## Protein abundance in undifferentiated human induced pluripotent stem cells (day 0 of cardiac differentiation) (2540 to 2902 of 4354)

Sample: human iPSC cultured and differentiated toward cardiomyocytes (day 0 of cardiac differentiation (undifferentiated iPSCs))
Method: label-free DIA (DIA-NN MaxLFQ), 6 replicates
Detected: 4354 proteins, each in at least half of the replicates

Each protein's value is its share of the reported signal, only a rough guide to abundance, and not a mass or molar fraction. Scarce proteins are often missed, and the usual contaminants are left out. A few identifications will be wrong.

Gene	Description	Amount (ppm)	Seen in
EIF2B3	Translation initiation factor eIF2B subunit gamma	36	6/6
KDSR	3-ketodihydrosphingosine reductase	36	6/6
ANOS1	Anosmin-1	36	6/6
HGH1	Protein HGH1 homolog	36	6/6
BCL2L13	Bcl-2-like protein 13	36	6/6
SCRIB	Protein scribble homolog	36	6/6
TMEM11	Transmembrane protein 11, mitochondrial	36	6/6
RSRC2	Arginine/serine-rich coiled-coil protein 2	36	6/6
UTP3	Something about silencing protein 10	36	6/6
EMC4	ER membrane protein complex subunit 4	36	6/6
CDK9	Cyclin-dependent kinase 9	36	6/6
ABCD3	ATP-binding cassette sub-family D member 3	36	6/6
RRP1	Ribosomal RNA processing protein 1 homolog A	36	5/6
C11orf68	UPF0696 protein C11orf68	36	6/6
MAP2K1	Dual specificity mitogen-activated protein kinase kinase 1	36	6/6
LAMP2	Lysosome-associated membrane glycoprotein 2	36	6/6
ILVBL	2-hydroxyacyl-CoA lyase 2	36	6/6
FAF2	FAS-associated factor 2	36	6/6
SRPRA	Signal recognition particle receptor subunit alpha	36	6/6
RBM27	RNA-binding protein 27	36	6/6
PLS1	Plastin-1	36	6/6
ZPR1	Zinc finger protein ZPR1	36	6/6
CD81	CD81 antigen	36	6/6
PSMD9	26S proteasome non-ATPase regulatory subunit 9	36	6/6
FAM241B	Protein FAM241B	36	6/6
GPN1	GPN-loop GTPase 1	36	6/6
LYN	Tyrosine-protein kinase Lyn	35	6/6
GMPPB	Mannose-1-phosphate guanylyltransferase catalytic subunit beta	35	6/6
DCTN4	Dynactin subunit 4	35	6/6
FTO	Alpha-ketoglutarate-dependent dioxygenase FTO	35	6/6
SNCG	Gamma-synuclein	35	6/6
CARMIL1	F-actin-uncapping protein LRRC16A	35	6/6
AHCTF1	Protein ELYS	35	6/6
RRAS	Ras-related protein R-Ras	35	6/6
ERBB2	Receptor tyrosine-protein kinase erbB-2	35	6/6
IGSF1	Immunoglobulin superfamily member 1	35	6/6
SREK1	Splicing regulatory glutamine/lysine-rich protein 1	35	6/6
PARG	Poly(ADP-ribose) glycohydrolase	35	6/6
UTP6	U3 small nucleolar RNA-associated protein 6 homolog	35	6/6
PPAN	Suppressor of SWI4 1 homolog	35	6/6
C9orf78	Splicing factor C9orf78	35	6/6
BRK1	Protein BRICK1	35	4/6
RIMOC1	RAB7A-interacting MON1-CCZ1 complex subunit 1	35	6/6
PMVK	Phosphomevalonate kinase	35	6/6
PPIG	Peptidyl-prolyl cis-trans isomerase G	35	6/6
WASHC5	WASH complex subunit 5	35	6/6
CHEK1	Serine/threonine-protein kinase Chk1	35	6/6
CMTR1	Cap-specific mRNA (nucleoside-2'-O-)-methyltransferase 1	35	6/6
SMARCD2	SWI/SNF-related matrix-associated actin-dependent regulator of chromatin subfamily D member 2	35	5/6
CPD	Carboxypeptidase D	35	6/6
RAB8A	Ras-related protein Rab-8A	35	4/6
NECAP2	Adaptin ear-binding coat-associated protein 2	35	6/6
BPTF	Nucleosome-remodeling factor subunit BPTF	35	6/6
SMARCAD1	SWI/SNF-related matrix-associated actin-dependent regulator of chromatin subfamily A containing DEAD/H box 1	35	6/6
TTC4	Tetratricopeptide repeat protein 4	35	6/6
TUBGCP2	Gamma-tubulin complex component 2	35	6/6
SAR1B	Small COPII coat GTPase SAR1B	35	6/6
PAM16	Mitochondrial import inner membrane translocase subunit TIM16	35	6/6
NDC1	Nucleoporin NDC1	35	6/6
TIMM17B	Mitochondrial import inner membrane translocase subunit Tim17-B	35	6/6
TTC19	Tetratricopeptide repeat protein 19, mitochondrial	35	6/6
SERPINB6	Serpin B6	34	6/6
STAU2	Double-stranded RNA-binding protein Staufen homolog 2	34	6/6
YJU2	Splicing factor YJU2	34	6/6
MRPS25	Small ribosomal subunit protein mS25	34	6/6
TXN2	Thioredoxin, mitochondrial	34	6/6
MRPL2	Large ribosomal subunit protein uL2m	34	6/6
PARN	Poly(A)-specific ribonuclease PARN	34	6/6
MAP4K4	Mitogen-activated protein kinase kinase kinase kinase 4	34	6/6
RBPJ	Recombining binding protein suppressor of hairless	34	6/6
ABCB7	Iron-sulfur clusters transporter ABCB7, mitochondrial	34	6/6
C12orf57	Protein C10	34	6/6
ELP2	Elongator complex protein 2	34	6/6
TMEM214	Transmembrane protein 214	34	6/6
POLD2	DNA polymerase delta subunit 2	34	6/6
USP48	Ubiquitin carboxyl-terminal hydrolase 48	34	6/6
HEXIM1	Protein HEXIM1	34	6/6
ELMOD2	ELMO domain-containing protein 2	34	6/6
NHLRC2	NHL repeat-containing protein 2	34	6/6
CWC15	Spliceosome-associated protein CWC15 homolog	34	6/6
GPKOW	G-patch domain and KOW motifs-containing protein	34	6/6
WTAP	Pre-mRNA-splicing regulator WTAP	34	6/6
NFU1	NFU1 iron-sulfur cluster scaffold homolog, mitochondrial	34	6/6
EXOC4	Exocyst complex component 4	33	6/6
MLF2	Myeloid leukemia factor 2	33	6/6
AKR1C3	Aldo-keto reductase family 1 member C3	33	6/6
OCRL	Inositol polyphosphate 5-phosphatase OCRL	33	6/6
MRPL13	Large ribosomal subunit protein uL13m	33	6/6
COASY	Bifunctional coenzyme A synthase	33	6/6
PITPNA	Phosphatidylinositol transfer protein alpha isoform	33	6/6
ADNP	Activity-dependent neuroprotector homeobox protein	33	6/6
TTC9C	Tetratricopeptide repeat protein 9C	33	5/6
PSRC1	Proline/serine-rich coiled-coil protein 1	33	4/6
ABT1	Activator of basal transcription 1	33	6/6
RAP2B/RAP2C	Ras-related protein Rap-2b	33	6/6
GNAQ	Guanine nucleotide-binding protein G(q) subunit alpha	33	6/6
PPP2R1B	Serine/threonine-protein phosphatase 2A 65 kDa regulatory subunit A beta isoform	33	6/6
HP1BP3	Heterochromatin protein 1-binding protein 3	33	6/6
NOL9	Polynucleotide 5'-hydroxyl-kinase NOL9	33	6/6
IPO8	Importin-8	33	6/6
JARID2	Protein Jumonji	33	6/6
PDPR	Pyruvate dehydrogenase phosphatase regulatory subunit, mitochondrial	33	6/6
RAB4A	Ras-related protein Rab-4A	33	6/6
PEX19	Peroxisomal biogenesis factor 19	33	5/6
ARMC1	Armadillo repeat-containing protein 1	33	6/6
PHIP	PH-interacting protein	33	6/6
MTOR	Serine/threonine-protein kinase mTOR	33	6/6
CTCF	Transcriptional repressor CTCF	33	4/6
PTPN2	Tyrosine-protein phosphatase non-receptor type 2	33	5/6
MDC1	Mediator of DNA damage checkpoint protein 1	33	6/6
ANKZF1	tRNA endonuclease ANKZF1	33	6/6
RPL34	Large ribosomal subunit protein eL34	33	6/6
GOLPH3L	Golgi phosphoprotein 3-like	33	6/6
GAA	Lysosomal alpha-glucosidase	32	6/6
ASCC3	Activating signal cointegrator 1 complex subunit 3	32	6/6
PPM1A	Protein phosphatase 1A	32	6/6
RNF181	E3 ubiquitin-protein ligase RNF181	32	6/6
TXNDC9	Thioredoxin domain-containing protein 9	32	5/6
PIGK	GPI-anchor transamidase	32	6/6
PAK4	Serine/threonine-protein kinase PAK 4	32	6/6
RHOT1	Mitochondrial Rho GTPase 1	32	6/6
HIKESHI	Protein Hikeshi	32	6/6
SBNO1	Protein strawberry notch homolog 1	32	6/6
CRNKL1	Crooked neck-like protein 1	32	6/6
RPS19BP1	Active regulator of SIRT1	32	6/6
MSI1	RNA-binding protein Musashi homolog 1	32	6/6
DDRGK1	DDRGK domain-containing protein 1	32	6/6
SIRT1	NAD-dependent protein deacetylase sirtuin-1	32	6/6
FSD1	Fibronectin type III and SPRY domain-containing protein 1	32	6/6
OSBPL8	Oxysterol-binding protein-related protein 8	32	6/6
PCCA	Propionyl-CoA carboxylase alpha chain, mitochondrial	32	6/6
APPL1	DCC-interacting protein 13-alpha	32	6/6
PTGR2	Prostaglandin reductase 2	32	6/6
MRPS16	Small ribosomal subunit protein bS16m	32	4/6
NDRG3	Protein NDRG3	32	6/6
SCARB2	Lysosome membrane protein 2	31	6/6
QSOX1	Sulfhydryl oxidase 1	31	6/6
FN1	Fibronectin	31	6/6
PPIE	Peptidyl-prolyl cis-trans isomerase E	31	6/6
TRNT1	CCA tRNA nucleotidyltransferase 1, mitochondrial	31	6/6
ANAPC1	Anaphase-promoting complex subunit 1	31	6/6
EPB41	Protein 4.1	31	6/6
AATF	Protein AATF	31	6/6
MCU	Calcium uniporter protein, mitochondrial	31	6/6
TARS2	Threonine--tRNA ligase, mitochondrial	31	6/6
PCM1	Pericentriolar material 1 protein	31	6/6
CD74	HLA class II histocompatibility antigen gamma chain	31	6/6
TACO1	Translational activator of cytochrome c oxidase 1	31	6/6
SETD3	Actin-histidine N-methyltransferase	31	6/6
RBM22	Pre-mRNA-splicing factor RBM22	31	6/6
TAB1	TGF-beta-activated kinase 1 and MAP3K7-binding protein 1	31	6/6
OARD1	ADP-ribose glycohydrolase OARD1	31	6/6
MPHOSPH10	U3 small nucleolar ribonucleoprotein protein MPP10	31	6/6
CLASP2	CLIP-associating protein 2	31	6/6
DYNLL2	Dynein light chain 2, cytoplasmic	31	6/6
BTAF1	TATA-binding protein-associated factor 172	31	6/6
HACL1	2-hydroxyacyl-CoA lyase 1	31	6/6
GNL2	Nucleolar GTP-binding protein 2	31	6/6
CDKAL1	Threonylcarbamoyladenosine tRNA methylthiotransferase	31	6/6
TXLNA	Alpha-taxilin	31	6/6
CECR2	Chromatin remodeling regulator CECR2	31	6/6
MAP2K2	Dual specificity mitogen-activated protein kinase kinase 2	31	6/6
MAPK9	Mitogen-activated protein kinase 9	31	6/6
UBE2H	Ubiquitin-conjugating enzyme E2 H	31	6/6
PRKAR2B	cAMP-dependent protein kinase type II-beta regulatory subunit	31	6/6
DNASE2	Deoxyribonuclease-2-alpha	30	6/6
MRPS14	Small ribosomal subunit protein uS14m	30	6/6
SCYL1	N-terminal kinase-like protein	30	6/6
LARS2	Leucine--tRNA ligase, mitochondrial	30	6/6
MEX3A	RNA-binding protein MEX3A	30	6/6
GINS1	DNA replication complex GINS protein PSF1	30	6/6
PDLIM7	PDZ and LIM domain protein 7	30	5/6
DCUN1D1	DCN1-like protein 1	30	6/6
CETN2	Centrin-2	30	6/6
RPAP1	RNA polymerase II-associated protein 1	30	6/6
HBS1L	HBS1-like protein	30	6/6
STXBP3	Syntaxin-binding protein 3	30	6/6
SSNA1	Microtubule nucleation factor SSNA1	30	6/6
TTI2	TELO2-interacting protein 2	30	6/6
LMAN2L	VIP36-like protein	30	5/6
FHOD1	FH1/FH2 domain-containing protein 1	30	6/6
PPP1R8	Nuclear inhibitor of protein phosphatase 1	30	6/6
MRPS35	Small ribosomal subunit protein mS35	30	6/6
FMNL3	Formin-like protein 3	30	5/6
LPCAT3	Lysophospholipid acyltransferase 5	30	5/6
TCF7L1	Transcription factor 7-like 1	30	6/6
NUCB2	Nucleobindin-2	30	6/6
KNSTRN	Small kinetochore-associated protein	30	5/6
NIT1	Deaminated glutathione amidase	30	6/6
CPSF4	Cleavage and polyadenylation specificity factor subunit 4	30	6/6
POLR1A	DNA-directed RNA polymerase I subunit RPA1	30	6/6
IDH3B	Isocitrate dehydrogenase [NAD] subunit beta, mitochondrial	30	6/6
TBC1D4	TBC1 domain family member 4	30	6/6
LTN1	E3 ubiquitin-protein ligase listerin	30	6/6
PRPS1	Ribose-phosphate pyrophosphokinase 1	30	4/6
MPG	DNA-3-methyladenine glycosylase	30	6/6
PALM2AKAP2	PALM2-AKAP2 fusion protein	30	6/6
PIPOX	Peroxisomal sarcosine oxidase	30	6/6
RABGAP1	Rab GTPase-activating protein 1	30	6/6
MAN2B1	Lysosomal alpha-mannosidase	30	6/6
METTL2B	tRNA N(3)-cytidine methyltransferase METTL2B	30	4/6
CORO1A	Coronin-1A	30	6/6
PCYT1B	Choline-phosphate cytidylyltransferase B	30	6/6
DHX57	Putative ATP-dependent RNA helicase DHX57	30	6/6
RBM12B	RNA-binding protein 12B	30	6/6
TTC27	Tetratricopeptide repeat protein 27	30	6/6
GNAO1	Guanine nucleotide-binding protein G(o) subunit alpha	30	6/6
ARHGEF1	Rho guanine nucleotide exchange factor 1	29	6/6
CSTF2T	Cleavage stimulation factor subunit 2 tau variant	29	6/6
PLOD3	Multifunctional procollagen lysine hydroxylase and glycosyltransferase LH3	29	6/6
EXOC7	Exocyst complex component 7	29	6/6
NCDN	Neurochondrin	29	6/6
GOLPH3	Golgi phosphoprotein 3	29	6/6
PPP4R3B/PPP4R3A	Serine/threonine-protein phosphatase 4 regulatory subunit 3B	29	5/6
MRPS5	Small ribosomal subunit protein uS5m	29	6/6
UHRF1	E3 ubiquitin-protein ligase UHRF1	29	6/6
AGTRAP	Type-1 angiotensin II receptor-associated protein	29	6/6
ZNF512	Zinc finger protein 512	29	5/6
ARRB2	Beta-arrestin-2	29	6/6
SCAF8	SR-related and CTD-associated factor 8	29	6/6
TRMT1	tRNA (guanine(26)-N(2))-dimethyltransferase	29	6/6
RNF2	E3 ubiquitin-protein ligase RING2	29	6/6
NCK2	Cytoplasmic protein NCK2	29	6/6
TFIP11	Tuftelin-interacting protein 11	29	6/6
CHEK2	Serine/threonine-protein kinase Chk2	29	6/6
OCLN	Occludin	29	6/6
THUMPD3	tRNA (guanine(6)-N(2))-methyltransferase THUMP3	29	6/6
RAI14	Ankycorbin	29	6/6
SLK	STE20-like serine/threonine-protein kinase	29	6/6
NOP14	Nucleolar protein 14	29	6/6
EIF2B5	Translation initiation factor eIF2B subunit epsilon	29	6/6
LAMB2	Laminin subunit beta-2	29	6/6
TST	Thiosulfate sulfurtransferase	29	6/6
SETDB1	Histone-lysine N-methyltransferase SETDB1	29	6/6
ADI1	Acireductone dioxygenase	29	6/6
CMBL	Carboxymethylenebutenolidase homolog	29	6/6
GPHN	Gephyrin	29	6/6
PPP4R2	Serine/threonine-protein phosphatase 4 regulatory subunit 2	29	6/6
GINS3	DNA replication complex GINS protein PSF3	29	6/6
MYL6B	Myosin light chain 6B	29	6/6
PHKA2	Phosphorylase b kinase regulatory subunit alpha, liver isoform	28	6/6
ZW10	Centromere/kinetochore protein zw10 homolog	28	6/6
PTGIS	Prostacyclin synthase	28	6/6
NELFE	Negative elongation factor E	28	6/6
CGGBP1	CGG triplet repeat-binding protein 1	28	6/6
SCAF4	SR-related and CTD-associated factor 4	28	6/6
RANGRF	Ran guanine nucleotide release factor	28	6/6
GMPPA	Mannose-1-phosphate guanylyltransferase regulatory subunit alpha	28	6/6
ABI2	Abl interactor 2	28	6/6
NDUFAF7	Protein arginine methyltransferase NDUFAF7, mitochondrial	28	6/6
POLR1G	DNA-directed RNA polymerase I subunit RPA34	28	6/6
UAP1	UDP-N-acetylhexosamine pyrophosphorylase	28	6/6
MANBA	Beta-mannosidase	28	6/6
CCDC25	Coiled-coil domain-containing protein 25	28	6/6
SLC12A2	Solute carrier family 12 member 2	28	6/6
RIC8A	Chaperone Ric-8A	28	6/6
MRRF	Ribosome-recycling factor, mitochondrial	28	6/6
POFUT1	GDP-fucose protein O-fucosyltransferase 1	28	6/6
ACYP1	Acylphosphatase-1	28	6/6
BPNT1	3'(2'),5'-bisphosphate nucleotidase 1	28	6/6
MORC3	MORC family CW-type zinc finger protein 3	28	6/6
PLPBP	Pyridoxal phosphate homeostasis protein	28	6/6
MZT2B	Mitotic-spindle organizing protein 2B	28	6/6
WDR48	WD repeat-containing protein 48	28	6/6
WDR70	WD repeat-containing protein 70	28	6/6
CRLF3	Cytokine receptor-like factor 3	28	6/6
VPS33A	Vacuolar protein sorting-associated protein 33A	28	6/6
NUDT16	U8 snoRNA-decapping enzyme	28	6/6
UBR7	Putative E3 ubiquitin-protein ligase UBR7	27	6/6
PAPSS2	Bifunctional 3'-phosphoadenosine 5'-phosphosulfate synthase 2	27	5/6
RNASEH2A	Ribonuclease H2 subunit A	27	6/6
SPTLC2	Serine palmitoyltransferase 2	27	6/6
RCN3	Reticulocalbin-3	27	6/6
SBDS	Ribosome maturation protein SBDS	27	6/6
EIF4EBP2	Eukaryotic translation initiation factor 4E-binding protein 2	27	6/6
ARFGEF2/ARFGEF1	Brefeldin A-inhibited guanine nucleotide-exchange protein 2	27	6/6
ATP2B1	Plasma membrane calcium-transporting ATPase 1	27	6/6
NAA30	N-alpha-acetyltransferase 30	27	6/6
SELENOF	Selenoprotein F	27	6/6
DDX41	Probable ATP-dependent RNA helicase DDX41	27	6/6
CAMKV	CaM kinase-like vesicle-associated protein	27	6/6
PNO1	RNA-binding protein PNO1	27	6/6
KIN	DNA/RNA-binding protein KIN17	27	6/6
NMD3	60S ribosomal export protein NMD3	27	6/6
TRAF2	TNF receptor-associated factor 2	27	6/6
CDC27	Cell division cycle protein 27 homolog	27	6/6
TAX1BP3	Tax1-binding protein 3	27	6/6
FBXO30	F-box only protein 30	27	6/6
TRAPPC4	Trafficking protein particle complex subunit 4	27	6/6
CDC40	Pre-mRNA-processing factor 17	27	6/6
PLEKHA5	Pleckstrin homology domain-containing family A member 5	27	6/6
DLG3	Disks large homolog 3	27	6/6
RRAGC	Ras-related GTP-binding protein C	27	6/6
KAT7	Histone acetyltransferase KAT7	27	6/6
USP8	Ubiquitin carboxyl-terminal hydrolase 8	27	6/6
TPMT	Thiopurine S-methyltransferase	27	6/6
LAD1	Ladinin-1	27	6/6
MRPL16	Large ribosomal subunit protein uL16m	27	5/6
SRPK2	SRSF protein kinase 2	27	6/6
RAB8B	Ras-related protein Rab-8B	27	6/6
ARG2	Arginase-2, mitochondrial	27	6/6
STRN3	Striatin-3	26	6/6
KIF4A	Chromosome-associated kinesin KIF4A	26	6/6
RTN3	Reticulon-3	26	6/6
CASK	Peripheral plasma membrane protein CASK	26	6/6
GDAP1	Ganglioside-induced differentiation-associated protein 1	26	5/6
DCAKD	Dephospho-CoA kinase domain-containing protein	26	6/6
EPS15L1	Epidermal growth factor receptor substrate 15-like 1	26	6/6
LGALSL	Galectin-related protein	26	6/6
ARIH2	E3 ubiquitin-protein ligase ARIH2	26	6/6
ATF7IP	Activating transcription factor 7-interacting protein 1	26	6/6
FNTA	Protein farnesyltransferase/geranylgeranyltransferase type-1 subunit alpha	26	6/6
SALL1/SALL4	Sal-like protein 1	26	5/6
EXOC2	Exocyst complex component 2	26	6/6
ERC1	ELKS/Rab6-interacting/CAST family member 1	26	6/6
ARID2	AT-rich interactive domain-containing protein 2	26	6/6
GOLGA2	Golgin subfamily A member 2	26	6/6
POLR2D	DNA-directed RNA polymerase II subunit RPB4	26	6/6
TELO2	Telomere length regulation protein TEL2 homolog	26	6/6
AURKA	Aurora kinase A	26	6/6
ARHGEF16	Rho guanine nucleotide exchange factor 16	26	6/6
NAA20	N-alpha-acetyltransferase 20	26	6/6
STAM	Signal transducing adapter molecule 1	26	6/6
DLG1	Disks large homolog 1	26	6/6
ARHGAP35	Rho GTPase-activating protein 35	26	6/6
ROCK1	Rho-associated protein kinase 1	26	6/6
EXOSC4	Exosome complex component RRP41	26	6/6
DHX38	Pre-mRNA-splicing factor ATP-dependent RNA helicase PRP16	26	6/6
DHX16	Pre-mRNA-splicing factor ATP-dependent RNA helicase DHX16	26	6/6
LZIC	Protein LZIC	26	6/6
AKAP8	A-kinase anchor protein 8	26	6/6
NUDCD3	NudC domain-containing protein 3	26	6/6
CSRP1	Cysteine and glycine-rich protein 1	26	5/6
HDDC2	5'-deoxynucleotidase HDDC2	26	5/6
RPS6KA1	Ribosomal protein S6 kinase alpha-1	26	6/6
MLH1	DNA mismatch repair protein Mlh1	26	6/6
CUSTOS	Protein CUSTOS	26	6/6
MRPS34	Small ribosomal subunit protein mS34	26	6/6
HEXA	Beta-hexosaminidase subunit alpha	26	6/6
LTV1	Protein LTV1 homolog	26	6/6
TDP1	Tyrosyl-DNA phosphodiesterase 1	26	6/6
CFAP298	Cilia- and flagella-associated protein 298	26	6/6
ANLN	Anillin	26	6/6
GCLM	Glutamate--cysteine ligase regulatory subunit	26	6/6
MIA3	Transport and Golgi organization protein 1 homolog	26	6/6
TRMT5	tRNA (guanine(37)-N(1))-methyltransferase	26	6/6
RAD23A	UV excision repair protein RAD23 homolog A	26	5/6
DHX37	Probable ATP-dependent RNA helicase DHX37	26	6/6
MED30	Mediator of RNA polymerase II transcription subunit 30	25	6/6
CDC42BPB	Serine/threonine-protein kinase MRCK beta	25	6/6
ZCCHC8	Zinc finger CCHC domain-containing protein 8	25	6/6
NSUN5	28S rRNA (cytosine-C(5))-methyltransferase	25	6/6
POLR3F	DNA-directed RNA polymerase III subunit RPC6	25	6/6
SPAG9	C-Jun-amino-terminal kinase-interacting protein 4	25	6/6
DIDO1	Death-inducer obliterator 1	25	6/6
SH3BGRL2	SH3 domain-binding glutamic acid-rich-like protein 2	25	6/6
ABCF3	ATP-binding cassette sub-family F member 3	25	6/6
MEN1	Menin	25	6/6
GLUL	Glutamine synthetase	25	6/6
CIP2A	Protein CIP2A	25	6/6
SF3B5	Splicing factor 3B subunit 5	25	5/6
RASA1	Ras GTPase-activating protein 1	25	6/6
WDR74	WD repeat-containing protein 74	25	5/6